== Caenorhabditis elegans Protein irg-2 (irg-2) ==

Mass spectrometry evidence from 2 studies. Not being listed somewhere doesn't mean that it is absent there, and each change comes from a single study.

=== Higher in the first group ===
* whole L1 larvae of Caenorhabditis elegans (wild type N2); UV-B (60 mJ/cm2, 6 h) vs mock treatment: 43-fold (n=5)
* whole L1 larvae of Caenorhabditis elegans lin-52(n771) mutants; UV-B (60 mJ/cm2, 6 h) vs mock treatment: 52-fold (n=5)
* insoluble protein aggregates from Caenorhabditis elegans; day 6 vs day 0, wild type: quantified only in wt D6 (n=3)